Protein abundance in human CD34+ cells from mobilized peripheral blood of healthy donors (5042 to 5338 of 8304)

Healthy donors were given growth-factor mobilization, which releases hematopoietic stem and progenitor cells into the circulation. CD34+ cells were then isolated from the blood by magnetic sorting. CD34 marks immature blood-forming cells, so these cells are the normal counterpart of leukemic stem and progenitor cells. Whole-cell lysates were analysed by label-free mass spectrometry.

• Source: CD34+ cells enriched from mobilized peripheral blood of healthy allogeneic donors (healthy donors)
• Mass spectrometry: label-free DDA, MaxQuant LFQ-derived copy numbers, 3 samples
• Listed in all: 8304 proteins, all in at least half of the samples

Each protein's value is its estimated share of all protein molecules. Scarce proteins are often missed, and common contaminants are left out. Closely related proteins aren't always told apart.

• Sterol O-acyltransferase 1 (SOAT1) [P35610]	0.43 ppm
• Protein FAM118B (FAM118B) [Q9BPY3]	0.43 ppm
• AP2-associated protein kinase 1 (AAK1) [Q2M2I8]	0.43 ppm
• Protein yippee-like 5 (YPEL5) [P62699]	0.43 ppm
• Sphingolipid delta(4)-desaturase DES1 (DEGS1) [O15121]	0.43 ppm
• 8-oxo-dGDP phosphatase NUDT18 (NUDT18) [Q6ZVK8]	0.43 ppm
• Ubiquitin carboxyl-terminal hydrolase 13 (USP13) [Q92995]	0.43 ppm
• FAST kinase domain-containing protein 2, mitochondrial (FASTKD2) [Q9NYY8]	0.43 ppm
• Centrosomal protein of 85 kDa (CEP85) [Q6P2H3]	0.43 ppm
• Conserved oligomeric Golgi complex subunit 8 (COG8) [Q96MW5]	0.42 ppm
• Glutamyl-tRNA(Gln) amidotransferase subunit A, mitochondrial (QRSL1) [Q9H0R6]	0.42 ppm
• Mitochondrial ribonuclease P catalytic subunit (PRORP) [O15091]	0.42 ppm
• Methanethiol oxidase (SELENBP1) [Q13228]	0.42 ppm
• Nonsense-mediated mRNA decay factor SMG8 (SMG8) [Q8ND04]	0.42 ppm
• Mitochondrial enolase superfamily member 1 (ENOSF1) [Q7L5Y1]	0.42 ppm
• Biogenesis of lysosome-related organelles complex 1 subunit 6 (BLOC1S6) [Q9UL45]	0.42 ppm
• Integrator complex subunit 15 (INTS15) [Q96N11]	0.42 ppm
• Serine/threonine-protein kinase VRK2 (VRK2) [Q86Y07]	0.42 ppm
• Ribosomal protein S6 kinase alpha-5 (RPS6KA5) [O75582]	0.42 ppm
• Adrenodoxin, mitochondrial (FDX1) [P10109]	0.42 ppm
• Casein kinase I isoform gamma-2 (CSNK1G2) [P78368]	0.42 ppm
• Carbohydrate sulfotransferase 14 (CHST14) [Q8NCH0]	0.42 ppm
• Chromatin assembly factor 1 subunit B (CHAF1B) [Q13112]	0.42 ppm
• Germinal-center associated nuclear protein (MCM3AP) [O60318]	0.42 ppm
• DNA-directed RNA polymerase I subunit RPA12 (POLR1H) [Q9P1U0]	0.42 ppm
• 1-phosphatidylinositol 4,5-bisphosphate phosphodiesterase beta-3 (PLCB3) [Q01970]	0.42 ppm
• Guanylate-binding protein 5 (GBP5) [Q96PP8]	0.42 ppm
• tRNA pseudouridine synthase Pus10 (PUS10) [Q3MIT2]	0.42 ppm
• CAAX prenyl protease 2 (RCE1) [Q9Y256]	0.42 ppm
• Selenoprotein S (SELENOS) [Q9BQE4]	0.42 ppm
• Kinetochore-associated protein 1 (KNTC1) [P50748]	0.42 ppm
• Ankyrin repeat and SOCS box protein 6 (ASB6) [Q9NWX5]	0.42 ppm
• AT-rich interactive domain-containing protein 4A (ARID4A) [P29374]	0.42 ppm
• Phosphatase and actin regulator 4 (PHACTR4) [Q8IZ21]	0.42 ppm
• YTH domain-containing family protein 1 (YTHDF1) [Q9BYJ9]	0.42 ppm
• C-type lectin domain family 2 member B (CLEC2B) [Q92478]	0.42 ppm
• Protein BANP (BANP) [Q8N9N5]	0.42 ppm
• Protein lin-37 homolog (LIN37) [Q96GY3]	0.42 ppm
• Platelet glycoprotein Ib beta chain (GP1BB) [P13224]	0.42 ppm
• Serine/threonine-protein kinase VRK3 (VRK3) [Q8IV63]	0.42 ppm
• Pyruvate dehydrogenase E1 component subunit alpha, testis-specific form, mitochondrial (PDHA2) [P29803]	0.42 ppm, found in 2 of 3
• Histone deacetylase 8 (HDAC8) [Q9BY41]	0.42 ppm
• Telomerase Cajal body protein 1 (WRAP53) [Q9BUR4]	0.42 ppm
• Protein GOLM2 (GOLM2) [Q6P4E1]	0.41 ppm
• F-box/WD repeat-containing protein 9 (FBXW9) [Q5XUX1]	0.41 ppm
• Transmembrane protein 87A (TMEM87A) [Q8NBN3]	0.41 ppm
• TNFAIP3-interacting protein 1 (TNIP1) [Q15025]	0.41 ppm
• Histone deacetylase complex subunit SAP30 (SAP30) [O75446]	0.41 ppm
• Prolyl 3-hydroxylase OGFOD1 (OGFOD1) [Q8N543]	0.41 ppm
• Immunoglobulin heavy constant alpha 1 (IGHA1) [P01876]	0.41 ppm
• BLOC-2 complex member HPS6 (HPS6) [Q86YV9]	0.41 ppm
• Golgin subfamily A member 7B (GOLGA7B) [Q2TAP0]	0.41 ppm
• Cyclin-T1 (CCNT1) [O60563]	0.41 ppm
• F-BAR domain only protein 1 (FCHO1) [O14526]	0.41 ppm
• Sialic acid-binding Ig-like lectin 9 (SIGLEC9) [Q9Y336]	0.41 ppm
• Aprataxin (APTX) [Q7Z2E3]	0.41 ppm
• V-type proton ATPase 116 kDa subunit a 3 (TCIRG1) [Q13488]	0.41 ppm
• Protein CBFA2T3 (CBFA2T3) [O75081]	0.41 ppm
• Zinc finger and SCAN domain-containing protein 18 (ZSCAN18) [Q8TBC5]	0.41 ppm
• GTPase IMAP family member 2 (GIMAP2) [Q9UG22]	0.41 ppm
• Myocyte-specific enhancer factor 2D (MEF2D) [Q14814]	0.41 ppm
• N-alpha-acetyltransferase 35, NatC auxiliary subunit (NAA35) [Q5VZE5]	0.41 ppm
• Ubiquitin carboxyl-terminal hydrolase 3 (USP3) [Q9Y6I4]	0.41 ppm
• Fibronectin (FN1) [P02751]	0.41 ppm
• Ras GTPase-activating protein 2 (RASA2) [Q15283]	0.4 ppm
• ARL14 effector protein (ARL14EP) [Q8N8R7]	0.4 ppm
• Cystatin-C (CST3) [P01034]	0.4 ppm
• Phospholipid-transporting ATPase IA (ATP8A1) [Q9Y2Q0]	0.4 ppm
• Death domain-containing protein CRADD (CRADD) [P78560]	0.4 ppm
• Kinesin light chain 3 (KLC3) [Q6P597]	0.4 ppm
• Histone H1.1 (H1-1) [Q02539]	0.4 ppm
• Heat shock 70 kDa protein 13 (HSPA13) [P48723]	0.4 ppm
• DNA-binding protein RFXANK (RFXANK) [O14593]	0.4 ppm
• Protein zwilch homolog (ZWILCH) [Q9H900]	0.4 ppm
• Tyrosine-protein kinase Tec (TEC) [P42680]	0.4 ppm
• HLA class I histocompatibility antigen, alpha chain F (HLA-F) [P30511]	0.4 ppm
• Intraflagellar transport protein 22 homolog (IFT22) [Q9H7X7]	0.4 ppm
• Small membrane A-kinase anchor protein (C2orf88) [Q9BSF0]	0.4 ppm, found in 2 of 3
• G patch domain-containing protein 8 (GPATCH8) [Q9UKJ3]	0.4 ppm
• O-phosphoseryl-tRNA(Sec) selenium transferase (SEPSECS) [Q9HD40]	0.4 ppm
• Palmitoyltransferase ZDHHC13 (ZDHHC13) [Q8IUH4]	0.4 ppm
• StAR-related lipid transfer protein 7, mitochondrial (STARD7) [Q9NQZ5]	0.4 ppm
• Ras-related protein Rab-39B (RAB39B) [Q96DA2]	0.4 ppm
• Translation factor GUF1, mitochondrial (GUF1) [Q8N442]	0.4 ppm
• Oxysterol-binding protein-related protein 3 (OSBPL3) [Q9H4L5]	0.4 ppm
• Protein phosphatase EYA3 (EYA3) [Q99504]	0.4 ppm
• Leucine-rich repeat and calponin homology domain-containing protein 1 (LRCH1) [Q9Y2L9]	0.4 ppm
• NF-X1-type zinc finger protein NFXL1 (NFXL1) [Q6ZNB6]	0.4 ppm
• D-2-hydroxyglutarate dehydrogenase, mitochondrial (D2HGDH) [Q8N465]	0.4 ppm
• Zinc finger HIT domain-containing protein 2 (ZNHIT2) [Q9UHR6]	0.4 ppm
• Zinc finger MIZ domain-containing protein 1 (ZMIZ1) [Q9ULJ6]	0.4 ppm
• Inactive hydroxysteroid dehydrogenase-like protein 1 (HSDL1) [Q3SXM5]	0.4 ppm
• Myotonin-protein kinase (DMPK) [Q09013]	0.4 ppm, found in 2 of 3
• Pantetheinase (VNN1) [O95497]	0.4 ppm
• Thyroid transcription factor 1-associated protein 26 (CCDC59) [Q9P031]	0.4 ppm
• Caspase-7 (CASP7) [P55210]	0.4 ppm
• TBC1 domain family member 10B (TBC1D10B) [Q4KMP7]	0.4 ppm
• Baculoviral IAP repeat-containing protein 1 (NAIP) [Q13075]	0.4 ppm
• F-box/SPRY domain-containing protein 1 (FBXO45) [P0C2W1]	0.4 ppm
• Zinc finger E-box-binding homeobox 2 (ZEB2) [O60315]	0.4 ppm
• UDP-N-acetylhexosamine pyrophosphorylase (UAP1) [Q16222]	0.4 ppm
• HMG domain-containing protein 4 (HMGXB4) [Q9UGU5]	0.4 ppm
• Profilin-2 (PFN2) [P35080]	0.39 ppm
• Putative transmembrane protein INAFM2 (INAFM2) [P0DMQ5]	0.39 ppm, found in 2 of 3
• Sorting nexin-18 (SNX18) [Q96RF0]	0.39 ppm
• Protein disulfide isomerase CRELD2 (CRELD2) [Q6UXH1]	0.39 ppm
• Protein SERAC1 (SERAC1) [Q96JX3]	0.39 ppm
• Docking protein 2 (DOK2) [O60496]	0.39 ppm
• Complement C4-A (C4A) [P0C0L4]	0.39 ppm
• Multiple C2 and transmembrane domain-containing protein 2 (MCTP2) [Q6DN12]	0.39 ppm
• Caspase recruitment domain-containing protein 16 (CARD16) [Q5EG05]	0.39 ppm
• Endonuclease G, mitochondrial (ENDOG) [Q14249]	0.39 ppm
• Cell cycle checkpoint protein RAD1 (RAD1) [O60671]	0.39 ppm
• Zinc finger protein 813 (ZNF813) [Q6ZN06]	0.39 ppm
• Dedicator of cytokinesis protein 10 (DOCK10) [Q96BY6]	0.39 ppm
• Mitogen-activated protein kinase kinase kinase 3 (MAP3K3) [Q99759]	0.39 ppm
• Intraflagellar transport protein 20 homolog (IFT20) [Q8IY31]	0.39 ppm
• CMRF35-like molecule 1 (CD300LF) [Q8TDQ1]	0.39 ppm
• Mitotic spindle assembly checkpoint protein MAD2B (MAD2L2) [Q9UI95]	0.39 ppm
• Dynein axonemal intermediate chain 7 (DNAI7) [Q6TDU7]	0.39 ppm
• Kinetochore protein Spc25 (SPC25) [Q9HBM1]	0.39 ppm
• Guided entry of tail-anchored proteins factor CAMLG (CAMLG) [P49069]	0.39 ppm
• Integrin alpha-5 (ITGA5) [P08648]	0.39 ppm
• N-alpha-acetyltransferase 80 (NAA80) [Q93015]	0.39 ppm
• Tetraspanin-3 (TSPAN3) [O60637]	0.39 ppm
• Zinc finger protein 574 (ZNF574) [Q6ZN55]	0.39 ppm
• Phosphatidylserine decarboxylase proenzyme, mitochondrial (PISD) [Q9UG56]	0.39 ppm
• Zinc finger X-chromosomal protein (ZFX) [P17010]	0.39 ppm
• Afamin (AFM) [P43652]	0.39 ppm
• A-kinase anchor protein 7 isoform gamma (AKAP7) [Q9P0M2]	0.38 ppm
• E3 ubiquitin-protein ligase TRIM11 (TRIM11) [Q96F44]	0.38 ppm
• Peroxisomal membrane protein PEX16 (PEX16) [Q9Y5Y5]	0.38 ppm
• Cathepsin O (CTSO) [P43234]	0.38 ppm
• Homeobox protein Hox-A10 (HOXA10) [P31260]	0.38 ppm
• Keratin, type II cytoskeletal 8 (KRT8) [P05787]	0.38 ppm
• Nuclear receptor-binding factor 2 (NRBF2) [Q96F24]	0.38 ppm
• ATP-dependent RNA helicase DDX3Y (DDX3Y) [O15523]	0.38 ppm
• Secernin-3 (SCRN3) [Q0VDG4]	0.38 ppm
• Endoglin (ENG) [P17813]	0.38 ppm
• TBC1 domain family member 1 (TBC1D1) [Q86TI0]	0.38 ppm
• Cyclin-L2 (CCNL2) [Q96S94]	0.38 ppm
• Integrator complex subunit 8 (INTS8) [Q75QN2]	0.38 ppm
• E3 SUMO-protein ligase PIAS2 (PIAS2) [O75928]	0.38 ppm
• AP-3 complex subunit mu-2 (AP3M2) [P53677]	0.38 ppm
• Rhombotin-2 (LMO2) [P25791]	0.38 ppm, found in 2 of 3
• Protein mono-ADP-ribosyltransferase PARP12 (PARP12) [Q9H0J9]	0.38 ppm
• TBC1 domain family member 22A (TBC1D22A) [Q8WUA7]	0.38 ppm
• Pogo transposable element with KRAB domain (POGK) [Q9P215]	0.38 ppm
• GPN-loop GTPase 3 (GPN3) [Q9UHW5]	0.38 ppm
• Kynureninase (KYNU) [Q16719]	0.38 ppm, found in 2 of 3
• PIN2/TERF1-interacting telomerase inhibitor 1 (PINX1) [Q96BK5]	0.38 ppm
• Ataxin-2 (ATXN2) [Q99700]	0.38 ppm
• Elongin-A (ELOA) [Q14241]	0.38 ppm
• PHD finger protein 21A (PHF21A) [Q96BD5]	0.38 ppm
• Serine/threonine-protein kinase RIO2 (RIOK2) [Q9BVS4]	0.38 ppm
• Decreased expression in renal and prostate cancer protein (DERPC) [P0CG12]	0.38 ppm
• MRN complex-interacting protein (MRNIP) [Q6NTE8]	0.38 ppm
• Histone lysine demethylase PHF8 (PHF8) [Q9UPP1]	0.38 ppm
• Acyl-coenzyme A thioesterase 11 (ACOT11) [Q8WXI4]	0.38 ppm
• Transmembrane protein 223 (TMEM223) [A0PJW6]	0.38 ppm
• Heparan-alpha-glucosaminide N-acetyltransferase (HGSNAT) [Q68CP4]	0.38 ppm
• RCC1 domain-containing protein 1 (RCCD1) [A6NED2]	0.37 ppm
• STAGA complex 65 subunit gamma (SUPT7L) [O94864]	0.37 ppm
• Beta-enolase (ENO3) [P13929]	0.37 ppm
• Cathepsin F (CTSF) [Q9UBX1]	0.37 ppm
• Supervillin (SVIL) [O95425]	0.37 ppm
• Putative heat shock protein HSP 90-beta 4 (HSP90AB4P) [Q58FF6]	0.37 ppm
• FK506-binding protein-like (FKBPL) [Q9UIM3]	0.37 ppm
• E3 ubiquitin-protein ligase TRIM4 (TRIM4) [Q9C037]	0.37 ppm
• Mediator of RNA polymerase II transcription subunit 12 (MED12) [Q93074]	0.37 ppm
• Cilia- and flagella-associated protein 36 (CFAP36) [Q96G28]	0.37 ppm
• Alpha-N-acetylgalactosaminide alpha-2,6-sialyltransferase 1 (ST6GALNAC1) [Q9NSC7]	0.37 ppm, found in 2 of 3
• Syntaxin-11 (STX11) [O75558]	0.37 ppm
• CD177 antigen (CD177) [Q8N6Q3]	0.37 ppm
• KH domain-containing, RNA-binding, signal transduction-associated protein 3 (KHDRBS3) [O75525]	0.37 ppm, found in 2 of 3
• Golgi-resident adenosine 3',5'-bisphosphate 3'-phosphatase (BPNT2) [Q9NX62]	0.37 ppm
• DNA fragmentation factor subunit beta (DFFB) [O76075]	0.37 ppm
• Dimethyladenosine transferase 2, mitochondrial (TFB2M) [Q9H5Q4]	0.37 ppm
• E3 ubiquitin-protein transferase MAEA (MAEA) [Q7L5Y9]	0.37 ppm
• CKLF-like MARVEL transmembrane domain-containing protein 3 (CMTM3) [Q96MX0]	0.37 ppm
• Retinoic acid-induced protein 1 (RAI1) [Q7Z5J4]	0.37 ppm
• Insulin-like growth factor-binding protein 3 receptor (TMEM219) [Q86XT9]	0.37 ppm
• Cholinesterase (BCHE) [P06276]	0.37 ppm
• Transmembrane anterior posterior transformation protein 1 homolog (TAPT1) [Q6NXT6]	0.37 ppm
• Surfeit locus protein 2 (SURF2) [Q15527]	0.37 ppm
• EEF1A lysine methyltransferase 2 (EEF1AKMT2) [Q5JPI9]	0.37 ppm
• NF-kappa-B inhibitor alpha (NFKBIA) [P25963]	0.37 ppm
• GRAM domain-containing protein 4 (GRAMD4) [Q6IC98]	0.37 ppm
• Tetraspanin-13 (TSPAN13) [O95857]	0.37 ppm
• Leucine-rich repeat-containing protein 25 (LRRC25) [Q8N386]	0.37 ppm
• CD109 antigen (CD109) [Q6YHK3]	0.37 ppm
• Biotinidase (BTD) [P43251]	0.37 ppm
• Sarcolemmal membrane-associated protein (SLMAP) [Q14BN4]	0.37 ppm
• Cell division cycle protein 27 homolog (CDC27) [P30260]	0.37 ppm
• YY1-associated factor 2 (YAF2) [Q8IY57]	0.37 ppm
• Nectin-2 (NECTIN2) [Q92692]	0.37 ppm
• ATPase family AAA domain-containing protein 2B (ATAD2B) [Q9ULI0]	0.37 ppm
• MAP3K12-binding inhibitory protein 1 (MBIP) [Q9NS73]	0.37 ppm
• E3 ubiquitin-protein ligase XIAP (XIAP) [P98170]	0.37 ppm
• Actin-related protein 5 (ACTR5) [Q9H9F9]	0.36 ppm
• Protein JTB (JTB) [O76095]	0.36 ppm
• Dol-P-Man:Man(5)GlcNAc(2)-PP-Dol alpha-1,3-mannosyltransferase (ALG3) [Q92685]	0.36 ppm
• Integrin beta-1-binding protein 1 (ITGB1BP1) [O14713]	0.36 ppm
• Receptor-interacting serine/threonine-protein kinase 2 (RIPK2) [O43353]	0.36 ppm
• Protein-S-isoprenylcysteine O-methyltransferase (ICMT) [O60725]	0.36 ppm
• Zinc finger protein 629 (ZNF629) [Q9UEG4]	0.36 ppm
• Bifunctional peptidase and arginyl-hydroxylase JMJD5 (KDM8) [Q8N371]	0.36 ppm
• Gamma-secretase subunit APH-1A (APH1A) [Q96BI3]	0.36 ppm
• Zinc finger protein 618 (ZNF618) [Q5T7W0]	0.36 ppm
• Protein KHNYN (KHNYN) [O15037]	0.36 ppm
• Armadillo-like helical domain-containing protein 3 (ARMH3) [Q5T2E6]	0.36 ppm
• Unconventional myosin-Ie (MYO1E) [Q12965]	0.36 ppm
• Threonine aspartase 1 (TASP1) [Q9H6P5]	0.36 ppm
• Equilibrative nucleoside transporter 1 (SLC29A1) [Q99808]	0.36 ppm
• Solute carrier family 12 member 9 (SLC12A9) [Q9BXP2]	0.36 ppm
• TNFAIP3-interacting protein 2 (TNIP2) [Q8NFZ5]	0.36 ppm
• Retinoblastoma-like protein 2 (RBL2) [Q08999]	0.36 ppm
• Trafficking protein particle complex subunit 9 (TRAPPC9) [Q96Q05]	0.36 ppm
• Probable N-acetyltransferase 14 (NAT14) [Q8WUY8]	0.36 ppm
• Pre-mRNA-splicing factor CWC25 homolog (CWC25) [Q9NXE8]	0.36 ppm
• Putative cTAGE family member 3 (CTAGE3P) [Q8IX95]	0.36 ppm
• Lipopolysaccharide-induced tumor necrosis factor-alpha factor (LITAF) [Q99732]	0.36 ppm, found in 2 of 3
• Peroxisomal biogenesis factor 3 (PEX3) [P56589]	0.36 ppm
• Phosducin-like protein (PDCL) [Q13371]	0.36 ppm
• 5-taurinomethyluridine-[tRNA] synthase subunit GTPB3, mitochondrial (GTPBP3) [Q969Y2]	0.36 ppm
• E3 ubiquitin-protein ligase UBR1 (UBR1) [Q8IWV7]	0.36 ppm
• Serine/threonine-protein kinase 35 (STK35) [Q8TDR2]	0.36 ppm
• Tight junction-associated protein 1 (TJAP1) [Q5JTD0]	0.36 ppm
• Peroxisomal acyl-coenzyme A oxidase 3 (ACOX3) [O15254]	0.36 ppm
• Peroxisomal targeting signal 1 receptor (PEX5) [P50542]	0.36 ppm
• Diacylglycerol O-acyltransferase 1 (DGAT1) [O75907]	0.36 ppm
• Peptidyl-prolyl cis-trans isomerase A-like 4G (PPIAL4G) [P0DN37]	0.35 ppm, found in 2 of 3
• Intron Large complex component GCFC2 (GCFC2) [P16383]	0.35 ppm
• E3 ubiquitin-protein ligase MSL2 (MSL2) [Q9HCI7]	0.35 ppm
• Trafficking protein particle complex subunit 11 (TRAPPC11) [Q7Z392]	0.35 ppm
• Nuclear exosome regulator NRDE2 (NRDE2) [Q9H7Z3]	0.35 ppm
• Zinc finger protein 330 (ZNF330) [Q9Y3S2]	0.35 ppm
• Methylenetetrahydrofolate reductase (NADPH) (MTHFR) [P42898]	0.35 ppm
• Alpha-ketoglutarate-dependent dioxygenase alkB homolog 3 (ALKBH3) [Q96Q83]	0.35 ppm
• Serine/threonine-protein kinase tousled-like 1 (TLK1) [Q9UKI8]	0.35 ppm
• Ribonuclease P/MRP protein subunit POP5 (POP5) [Q969H6]	0.35 ppm
• Mast cell-expressed membrane protein 1 (MCEMP1) [Q8IX19]	0.35 ppm
• Histone acetyltransferase KAT5 (KAT5) [Q92993]	0.35 ppm
• PDZ domain-containing protein 11 (PDZD11) [Q5EBL8]	0.35 ppm
• Protein FAN (NSMAF) [Q92636]	0.35 ppm
• Complement decay-accelerating factor (CD55) [P08174]	0.35 ppm
• Rap guanine nucleotide exchange factor 6 (RAPGEF6) [Q8TEU7]	0.35 ppm
• Dedicator of cytokinesis protein 7 (DOCK7) [Q96N67]	0.35 ppm
• TBC1 domain family member 2A (TBC1D2) [Q9BYX2]	0.35 ppm
• Nucleolus and neural progenitor protein (NEPRO) [Q6NW34]	0.35 ppm
• Eukaryotic translation initiation factor 3 subunit C (EIF3C) [Q99613]	0.35 ppm
• E3 ubiquitin-protein ligase NEDD4-like (NEDD4L) [Q96PU5]	0.35 ppm
• Small glutamine-rich tetratricopeptide repeat-containing protein beta (SGTB) [Q96EQ0]	0.35 ppm
• Ras-related protein Rab-7L1 (RAB29) [O14966]	0.35 ppm
• Rho family-interacting cell polarization regulator 2 (RIPOR2) [Q9Y4F9]	0.35 ppm
• Fanconi anemia group D2 protein (FANCD2) [Q9BXW9]	0.35 ppm
• A-kinase anchor protein 9 (AKAP9) [Q99996]	0.35 ppm
• CDK2-associated and cullin domain-containing protein 1 (CACUL1) [Q86Y37]	0.35 ppm
• Calcium-transporting ATPase type 2C member 1 (ATP2C1) [P98194]	0.35 ppm
• G patch domain-containing protein 4 (GPATCH4) [Q5T3I0]	0.35 ppm
• Zinc finger protein 362 (ZNF362) [Q5T0B9]	0.35 ppm
• F-box/LRR-repeat protein 18 (FBXL18) [Q96ME1]	0.35 ppm
• Ankyrin repeat and SAM domain-containing protein 1A (ANKS1A) [Q92625]	0.34 ppm
• GTPase IMAP family member 6 (GIMAP6) [Q6P9H5]	0.34 ppm
• Lethal(3)malignant brain tumor-like protein 3 (L3MBTL3) [Q96JM7]	0.34 ppm
• Fer-1-like protein 4 (FER1L4) [A9Z1Z3]	0.34 ppm
• Alpha-1,3-mannosyl-glycoprotein 2-beta-N-acetylglucosaminyltransferase (MGAT1) [P26572]	0.34 ppm
• Sulfite oxidase, mitochondrial (SUOX) [P51687]	0.34 ppm
• DNA dC->dU-editing enzyme APOBEC-3B (APOBEC3B) [Q9UH17]	0.34 ppm
• GTP-binding protein 8 (GTPBP8) [Q8N3Z3]	0.34 ppm
• RNA polymerase II-associated protein 1 (RPAP1) [Q9BWH6]	0.34 ppm
• Large ribosomal subunit protein mL63 (MRPL57) [Q9BQC6]	0.34 ppm
• Phosphatidylinositol-3,5-bisphosphate 3-phosphatase MTMR6 (MTMR6) [Q9Y217]	0.34 ppm
• Acyl-CoA dehydrogenase family member 10 (ACAD10) [Q6JQN1]	0.34 ppm
• Probable ATP-dependent RNA helicase DHX35 (DHX35) [Q9H5Z1]	0.34 ppm
• Dolichyldiphosphatase 1 (DOLPP1) [Q86YN1]	0.34 ppm
• Pericentrin (PCNT) [O95613]	0.34 ppm
• Protein S100-B (S100B) [P04271]	0.34 ppm
• tRNA (adenine(58)-N(1))-methyltransferase, mitochondrial (TRMT61B) [Q9BVS5]	0.34 ppm
• Msx2-interacting protein (SPEN) [Q96T58]	0.34 ppm
• Rab11 family-interacting protein 1 (RAB11FIP1) [Q6WKZ4]	0.34 ppm
• Actin-related protein 8 (ACTR8) [Q9H981]	0.34 ppm
• SPARC (SPARC) [P09486]	0.34 ppm
• Coiled-coil domain-containing protein 91 (CCDC91) [Q7Z6B0]	0.34 ppm
• Signal-regulatory protein beta-1 (SIRPB1) [O00241]	0.34 ppm
• Erythroid transcription factor (GATA1) [P15976]	0.34 ppm
• Complex I intermediate-associated protein 30, mitochondrial (NDUFAF1) [Q9Y375]	0.34 ppm
• NEDD4-binding protein 1 (N4BP1) [O75113]	0.34 ppm
• Carbohydrate deacetylase (YDJC) [A8MPS7]	0.34 ppm
• Nucleoside diphosphate-linked moiety X motif 6 (NUDT6) [P53370]	0.34 ppm
• Uncharacterized protein C3orf38 (C3orf38) [Q5JPI3]	0.34 ppm
• B-cell receptor-associated protein 29 (BCAP29) [Q9UHQ4]	0.34 ppm
• Nucleoplasmin-2 (NPM2) [Q86SE8]	0.34 ppm
• RNA/RNP complex-1-interacting phosphatase (DUSP11) [O75319]	0.34 ppm
• Disco-interacting protein 2 homolog B (DIP2B) [Q9P265]	0.34 ppm
• Single-strand selective monofunctional uracil DNA glycosylase (SMUG1) [Q53HV7]	0.34 ppm
• KH homology domain-containing protein 4 (KHDC4) [Q7Z7F0]	0.34 ppm